# V-type proton ATPase subunit a (ATP6V0A1), Felis catus

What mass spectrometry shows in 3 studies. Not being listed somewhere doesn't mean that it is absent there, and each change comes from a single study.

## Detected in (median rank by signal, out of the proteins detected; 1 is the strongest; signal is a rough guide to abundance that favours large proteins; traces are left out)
oocytes | #470 of 3200 (1 study)
renal cortex | #600 of 2600 (1 study)
brain | #530 of 1300 (1 study)
renal medulla | #1300 of 2400 (1 study)